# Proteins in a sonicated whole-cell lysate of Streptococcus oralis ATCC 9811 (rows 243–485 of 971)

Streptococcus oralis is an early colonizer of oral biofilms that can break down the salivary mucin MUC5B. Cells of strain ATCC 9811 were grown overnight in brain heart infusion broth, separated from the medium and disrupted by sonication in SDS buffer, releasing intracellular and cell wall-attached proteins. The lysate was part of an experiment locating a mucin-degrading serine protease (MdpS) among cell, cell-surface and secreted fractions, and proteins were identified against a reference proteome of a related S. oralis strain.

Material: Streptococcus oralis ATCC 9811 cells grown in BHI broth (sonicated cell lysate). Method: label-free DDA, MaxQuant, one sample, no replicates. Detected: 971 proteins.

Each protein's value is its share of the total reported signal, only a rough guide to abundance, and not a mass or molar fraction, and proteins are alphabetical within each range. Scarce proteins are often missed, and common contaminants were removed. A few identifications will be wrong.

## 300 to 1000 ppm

| gene | protein |
| --- | --- |
| accA | Acetyl-coenzyme A carboxylase carboxyl transferase subunit alpha |
| accB | Biotin carboxyl carrier protein of acetyl-CoA carboxylase |
| apt | Adenine phosphoribosyltransferase |
| aroC | Chorismate synthase |
| asd | Aspartate-semialdehyde dehydrogenase |
| atpC | ATP synthase epsilon chain |
| atpF | ATP synthase subunit b |
| atpH | ATP synthase subunit delta |
| codY | Global transcriptional regulator CodY |
| cshB | DEAD-box ATP-dependent RNA helicase CshB |
| cysK | Cysteine synthase |
| dapA | 4-hydroxy-tetrahydrodipicolinate synthase |
| engA | GTPase Der |
| fabD | Malonyl CoA-acyl carrier protein transacylase |
| ffh | Signal recognition particle protein |
| ftsY | Signal recognition particle receptor FtsY |
| gatC | Aspartyl/glutamyl-tRNA(Asn/Gln) amidotransferase subunit C |
| glgB | 1,4-alpha-glucan branching enzyme GlgB |
| glgD | Glucose-1-phosphate adenylyltransferase, GlgD subunit |
| glmU | Bifunctional protein GlmU |
| gor | Glutathione-disulfide reductase |
| gpsA | Glycerol-3-phosphate dehydrogenase |
| gyrB | DNA gyrase subunit B |
| HMPREF1125_0023 | LPXTG cell wall anchor domain protein |
| HMPREF1125_0039 | ATPase, AAA family |
| HMPREF1125_0180 | Cof-like hydrolase |
| HMPREF1125_0232 | Putative aminotransferase AlaT |
| HMPREF1125_0275 | PF13732 domain protein |
| HMPREF1125_0276 | ABC-2 family transporter protein |
| HMPREF1125_0353 | PF06619 family protein |
| HMPREF1125_0376 | C5a peptidase |
| HMPREF1125_0435 | Flavodoxin |
| HMPREF1125_0451 | beta-galactosidase |
| HMPREF1125_0542 | Type III restriction enzyme, res subunit |
| HMPREF1125_0592 | Peptidyl-prolyl cis-trans isomerase |
| HMPREF1125_0602 | ATP cone domain protein |
| HMPREF1125_0623 | ABC transporter, ATP-binding protein |
| HMPREF1125_0646 | EDD domain protein, DegV family |
| HMPREF1125_0657 | PF09903 family protein |
| HMPREF1125_0683 | Telomere recombination domain protein |
| HMPREF1125_0696 | Tex-like protein N-terminal domain protein |
| HMPREF1125_0730 | Aminotransferase, class V |
| HMPREF1125_0791 | Cof-like hydrolase |
| HMPREF1125_0862 | Transcriptional regulator, DeoR family |
| HMPREF1125_0886 | NUDIX domain protein |
| HMPREF1125_0907 | Peptidase, U32 family |
| HMPREF1125_0931 | Glycosyltransferase, group 1 family protein |
| HMPREF1125_0962 | Purine nucleoside phosphorylase |
| HMPREF1125_0966 | Peptidase, U32 family |
| HMPREF1125_1006 | Putative lactoylglutathione lyase |
| HMPREF1125_1254 | Phospho-2-dehydro-3-deoxyheptonate aldolase |
| HMPREF1125_1257 | LemA family protein |
| HMPREF1125_1371 | PTS system IIBC component |
| HMPREF1125_1372 | Cell division protein FtsX |
| HMPREF1125_1430 | Peptidase inhibitor I9 |
| HMPREF1125_1543 | non-specific serine/threonine protein kinase |
| HMPREF1125_1588 | MarR family protein |
| HMPREF1125_1681 | Asp23 family protein |
| HMPREF1125_1890 | Alcohol dehydrogenase, iron-dependent |
| HMPREF1125_1962 | 5-nucleotidase, lipoprotein e(P4) family |
| HMPREF1125_1984 | tRNA binding domain protein |
| infA | Translation initiation factor IF-1 |
| infC | Translation initiation factor IF-3 |
| lacB | Galactose-6-phosphate isomerase subunit LacB |
| lpdA | Dihydrolipoyl dehydrogenase |
| map | Methionine aminopeptidase |
| mltG | Endolytic murein transglycosylase |
| murA_2 | UDP-N-acetylglucosamine 1-carboxyvinyltransferase |
| murD | UDP-N-acetylmuramoylalanine--D-glutamate ligase |
| nagA | N-acetylglucosamine-6-phosphate deacetylase |
| nrdF_2 | Ribonucleoside-diphosphate reductase subunit beta |
| obg | GTPase Obg |
| oppD | Oligopeptide ABC transporter, ATP-binding protein OppD |
| ponA | Penicillin-binding protein 1A |
| prfA | Peptide chain release factor 1 |
| prfB | Peptide chain release factor 2 |
| prfC | Peptide chain release factor 3 |
| prs_1 | Putative ribose-phosphate pyrophosphokinase |
| purB | Adenylosuccinate lyase |
| purR | Pur operon repressor |
| pyrE | Orotate phosphoribosyltransferase |
| pyrR | Bifunctional protein PyrR |
| rnj | Ribonuclease J |
| rplR | 50S ribosomal protein L18 |
| rpoZ | DNA-directed RNA polymerase subunit omega |
| secY | Protein translocase subunit SecY |
| ssb_1 | Single-stranded DNA-binding protein |
| tarI | Ribitol-5-phosphate cytidylyltransferase |
| tgt | Queuine tRNA-ribosyltransferase |
| thiI | Probable tRNA sulfurtransferase |
| topA | DNA topoisomerase 1 |
| trmFO | Methylenetetrahydrofolate--tRNA-(uracil-5-)-methyltransferase TrmFO |
| trpS | Tryptophan--tRNA ligase |
| uvrA | UvrABC system protein A |
| yycF | Transcriptional regulatory protein YycF |

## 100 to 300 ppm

| gene | name |
| --- | --- |
| accD | Acetyl-coenzyme A carboxylase carboxyl transferase subunit beta |
| acoB | TPP-dependent acetoin dehydrogenase complex, E1 component, beta subunit |
| amiA_3 | Oligopeptide-binding protein AmiA |
| argG | Argininosuccinate synthase |
| argR | Arginine repressor |
| aroA | 3-phosphoshikimate 1-carboxyvinyltransferase |
| aroB | 3-dehydroquinate synthase |
| carA | Carbamoyl-phosphate synthase small chain |
| cshA | DEAD-box ATP-dependent RNA helicase CshA |
| cysS | Cysteine--tRNA ligase |
| dapB | 4-hydroxy-tetrahydrodipicolinate reductase |
| deoC | Deoxyribose-phosphate aldolase |
| dltA | D-alanine--D-alanyl carrier protein ligase |
| dnaA | Chromosomal replication initiator protein DnaA |
| fabH | Beta-ketoacyl-[acyl-carrier-protein] synthase III |
| fhs | Formate--tetrahydrofolate ligase |
| fmt | Methionyl-tRNA formyltransferase |
| folE | GTP cyclohydrolase 1 |
| gla | Glycerol facilitator-aquaporin |
| glgA | Glycogen synthase |
| glgC | Glucose-1-phosphate adenylyltransferase |
| glnR | HTH-type transcriptional regulator GlnR |
| gmk | Guanylate kinase |
| gpsB | Cell cycle protein GpsB |
| greA | Transcription elongation factor GreA |
| guaC | GMP reductase |
| HMPREF1125_0019 | YodA lipocalin-like domain protein |
| HMPREF1125_0051 | PF06257 family protein |
| HMPREF1125_0093 | Putative amylovoran biosynthesis glycosyltransferase AmsE |
| HMPREF1125_0102 | NMT1/THI5-like protein |
| HMPREF1125_0126 | ABC transporter, ATP-binding protein |
| HMPREF1125_0143 | Host cell surface-exposed lipoprotein |
| HMPREF1125_0165 | Cystathionine gamma-synthase |
| HMPREF1125_0217 | PTS system sorbose-specific iic component |
| HMPREF1125_0244 | HD domain protein |
| HMPREF1125_0262 | ABC transporter, permease protein |
| HMPREF1125_0267 | Trk system potassium uptake protein TrkA |
| HMPREF1125_0328 | Acyltransferase |
| HMPREF1125_0341 | Putative endoribonuclease L-PSP |
| HMPREF1125_0349 | Ferredoxin--NADP reductase |
| HMPREF1125_0360 | Putative calcium-translocating P-type ATPase, PMCA-type |
| HMPREF1125_0364 | Flavin reductase |
| HMPREF1125_0393 | ABC transporter, ATP-binding protein |
| HMPREF1125_0396 | RNA methyltransferase, TrmH family, group 3 |
| HMPREF1125_0403 | Transcriptional regulator, DeoR family |
| HMPREF1125_0409 | Aminotransferase, class V |
| HMPREF1125_0466 | PF06103 family protein |
| HMPREF1125_0467 | YtxH-like protein |
| HMPREF1125_0470 | HAD hydrolase, TIGR01457 family |
| HMPREF1125_0483 | ABC transporter, substrate-binding protein, family 3 |
| HMPREF1125_0493 | Tubby C 2 |
| HMPREF1125_0502 | UPF0342 protein HMPREF1125_0502 |
| HMPREF1125_0591 | ABC transporter, ATP-binding protein |
| HMPREF1125_0708 | ABC transporter, ATP-binding protein |
| HMPREF1125_0829 | Lipid kinase, YegS/Rv2252/BmrU family |
| HMPREF1125_0843 | 4-oxalocrotonate tautomerase family enzyme |
| HMPREF1125_0873 | PTS system, lactose/cellobiose-specific IIB subunit domain protein |
| HMPREF1125_0875 | MobA-like NTP transferase domain-containing protein |
| HMPREF1125_0877 | Choline/ethanolamine kinase |
| HMPREF1125_0880 | Nucleoid-associated protein HMPREF1125_0880 |
| HMPREF1125_0883 | PF04394 family protein |
| HMPREF1125_0898 | Lactonase, 7-bladed beta-propeller |
| HMPREF1125_0930 | Glycosyltransferase, group 1 family protein |
| HMPREF1125_0932 | PF01883 domain protein |
| HMPREF1125_0970 | histidine kinase |
| HMPREF1125_1002 | Putative mannosyl-glycoprotein endo-beta-N-acetylglucosaminidase |
| HMPREF1125_1041 | HD domain protein |
| HMPREF1125_1042 | Cof-like hydrolase |
| HMPREF1125_1264 | LexA DNA-binding domain protein |
| HMPREF1125_1383 | Branched-chain amino acid ABC transporter, permease protein |
| HMPREF1125_1390 | EDD domain protein, DegV family |
| HMPREF1125_1395 | Mannose-6-phosphate isomerase |
| HMPREF1125_1456 | Putative alkylphosphonate utilization operon protein PhnA |
| HMPREF1125_1466 | Serine-type D-Ala-D-Ala carboxypeptidase |
| HMPREF1125_1488 | PF13228 domain protein |
| HMPREF1125_1502 | ABC transporter, ATP-binding protein |
| HMPREF1125_1643 | Capsular polysaccharide biosynthesis protein CpsC |
| HMPREF1125_1661 | ABC transporter, permease protein |
| HMPREF1125_1748 | Aminotransferase |
| HMPREF1125_1806 | PF14262 domain protein |
| HMPREF1125_1878 | PF06570 family protein |
| HMPREF1125_1886 | UPF0297 protein HMPREF1125_1886 |
| HMPREF1125_1895 | Putative 3-oxoacyl-(Acyl carrier protein) synthase III |
| HMPREF1125_1934 | UPF0210 protein HMPREF1125_1934 |
| HMPREF1125_1969 | Putative pullulanase, extracellular |
| HMPREF1125_1995 | Helix-hairpin-helix domain protein |
| HMPREF1125_2008 | Choline/ethanolamine kinase |
| HMPREF1125_2029 | Glycosyl hydrolase family 85 |
| HMPREF1125_2043 | Phosphoesterase |
| hprK | HPr kinase/phosphorylase |
| hrcA | Heat-inducible transcription repressor HrcA |
| hslO | 33 kDa chaperonin |
| ilvB | Acetolactate synthase |
| ilvE | Branched-chain-amino-acid aminotransferase |
| khpA | RNA-binding protein KhpA |
| lacA | Galactose-6-phosphate isomerase subunit LacA |
| lepA | Elongation factor 4 |
| leuA | 2-isopropylmalate synthase |
| leuB | 3-isopropylmalate dehydrogenase |
| ligA | DNA ligase |
| mapZ | Mid-cell-anchored protein Z |
| mnmE | tRNA modification GTPase MnmE |
| mreC | Cell shape-determining protein MreC |
| msrB | Multifunctional fusion protein |
| murA_1 | UDP-N-acetylglucosamine 1-carboxyvinyltransferase |
| murB | UDP-N-acetylenolpyruvoylglucosamine reductase |
| murE | UDP-N-acetylmuramoyl-L-alanyl-D-glutamate--L-lysine ligase |
| murF | UDP-N-acetylmuramoyl-tripeptide--D-alanyl-D-alanine ligase |
| murG | UDP-N-acetylglucosamine--N-acetylmuramyl-(pentapeptide) pyrophosphoryl-undecaprenol N-acetylglucosamine transferase |
| murT | Lipid II isoglutaminyl synthase (glutamine-hydrolyzing) subunit MurT |
| nadE | NH(3)-dependent NAD(+) synthetase |
| nrdD | Anaerobic ribonucleoside-triphosphate reductase |
| oppF | Oligopeptide ABC transporter, ATP-binding protein OppF |
| parC | DNA topoisomerase 4 subunit A |
| pepF_2 | Oligoendopeptidase F |
| pepT | Peptidase T |
| pepX | Xaa-Pro dipeptidyl-peptidase |
| pflA | Pyruvate formate-lyase-activating enzyme |
| pheS | Phenylalanine--tRNA ligase alpha subunit |
| phoU | Phosphate-specific transport system accessory protein PhoU |
| plsX | Phosphate acyltransferase |
| polA | DNA polymerase I |
| polC | DNA polymerase III PolC-type |
| pyrB | Aspartate carbamoyltransferase |
| pyrC | Dihydroorotase |
| pyrG | CTP synthase |
| queF | NADPH-dependent 7-cyano-7-deazaguanine reductase |
| rbfA | Ribosome-binding factor A |
| rdgB | dITP/XTP pyrophosphatase |
| relA | GTP diphosphokinase |
| rex | Redox-sensing transcriptional repressor Rex |
| rexB | ATP-dependent helicase/deoxyribonuclease subunit B |
| rimM | Ribosome maturation factor RimM |
| rluB | Pseudouridine synthase |
| rpe | Ribulose-phosphate 3-epimerase |
| rpmI | 50S ribosomal protein L35 |
| rpoE | Probable DNA-directed RNA polymerase subunit delta |
| rpsT | 30S ribosomal protein S20 |
| rseP | Zinc metalloprotease |
| secG | Protein-export membrane protein SecG |
| smc | Chromosome partition protein Smc |
| sodA | Superoxide dismutase |
| sufD | FeS assembly protein SufD |
| tarJ | Ribulose-5-phosphate reductase |
| trmU | tRNA-specific 2-thiouridylase MnmA |
| trxB | Thioredoxin reductase |
| udk | Uridine kinase |
| yqeH | Ribosome biogenesis GTPase YqeH |